## Escherichia coli wza (Putative polysaccharide export protein Wza)

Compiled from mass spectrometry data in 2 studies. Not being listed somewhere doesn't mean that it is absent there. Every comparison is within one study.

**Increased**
  Escherichia coli K-12 MG1655 cells grown in Gutnick minimal medium and nitrogen-starved for 24 h | hfq deletion vs wild type | 4.6-fold (n=3)

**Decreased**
  engineered E. coli strain MX203 cultures | 0.05 mM IPTG vs no IPTG, phaB plasmid | 7.1-fold (n=3)
  engineered E. coli strain MX203 cultures | 0.5 mM IPTG vs no IPTG, phaB plasmid | quantified only in phaB uninduced (n=3)